Bos taurus Crooked neck pre-mRNA splicing factor 1 (CRNKL1)

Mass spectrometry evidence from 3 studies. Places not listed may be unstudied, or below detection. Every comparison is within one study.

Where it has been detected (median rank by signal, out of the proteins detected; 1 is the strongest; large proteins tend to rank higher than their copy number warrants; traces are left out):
peripheral blood lymphocytes [#1300 of 1900 (1 study)]
MDBK cells [#2100 of 3100 (1 study)]
MDBK cells (Bos taurus with Caprine alphaherpesvirus 1) [#2100 of 3100 (1 study)]
myoblasts [#3100 of 4800 (1 study)]